Title: Cer 18:2;O2/21:0

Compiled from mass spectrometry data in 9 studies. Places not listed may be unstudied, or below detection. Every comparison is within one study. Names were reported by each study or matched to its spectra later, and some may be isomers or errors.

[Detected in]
* blood plasma (Homo sapiens); 2 studies
* basal ganglia (Mus musculus); 2 studies
* cerebral cortex (Mus musculus); 2 studies
* hippocampus (Mus musculus); 2 studies
* hypothalamus (Mus musculus); 2 studies
* midbrain (Mus musculus); 2 studies
* thalamus (Mus musculus); 2 studies
* bone (Homo sapiens); 1 study
* brain (Mesocricetus auratus); 1 study
* cerebellum (Mus musculus); 1 study
* medulla (Mus musculus); 1 study
* olfactory bulb (Mus musculus); 1 study
* pons (Mus musculus); 1 study
* liver (Mus musculus); 1 study
* liver tumor (Mus musculus); 1 study
* blood plasma (Mus musculus); 1 study

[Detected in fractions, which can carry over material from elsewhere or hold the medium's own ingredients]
* heart, mitochondria (Mus musculus); 1 study

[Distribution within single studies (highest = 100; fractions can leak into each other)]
* Mus musculus: hypothalamus 100, thalamus 78, midbrain 68, basal ganglia 62, down to cerebellum 16

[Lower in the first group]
* SART1 knockout liver tumors vs wild type liver, at 18 months, in liver tumors of male Alb-Cre mice aged 18 months vs livers of male Alb-Cre mice aged 18 months: 5.1× (n=3)

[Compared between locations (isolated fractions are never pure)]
* cerebellum vs cerebral cortex, in brain regions of 92-week-old wild-type C57BL/6N mice: 3.3× lower (n=16)